**Dmel\CG5174 (Uncharacterized protein, isoform J) in Drosophila melanogaster**

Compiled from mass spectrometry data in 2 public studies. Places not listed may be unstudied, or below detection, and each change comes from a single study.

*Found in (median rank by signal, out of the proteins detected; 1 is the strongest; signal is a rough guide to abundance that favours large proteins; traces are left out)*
* S2 cells  no. 220 of 1400 (1 study)
* S2 cells (Drosophila melanogaster with Cricket paralysis virus)  no. 250 of 1400 (1 study)
* larva  no. 580 of 5000 (1 study)
* prepupa  no. 780 of 6900 (1 study)